# Mus musculus Dlx1 (Homeobox protein DLX-1) [Q64317]

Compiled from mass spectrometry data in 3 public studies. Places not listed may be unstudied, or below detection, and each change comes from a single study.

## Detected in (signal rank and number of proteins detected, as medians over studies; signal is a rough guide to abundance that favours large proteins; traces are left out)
inhibitory forebrain neurons	#1200 of 3800 (1 study)
primary neurons	#4900 of 9200 (1 study)

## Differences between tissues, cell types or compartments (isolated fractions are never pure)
Mus musculus; GFP-positive interneurons vs GFP-negative cells, both sham: quantified only in GFP+ sham (n=6)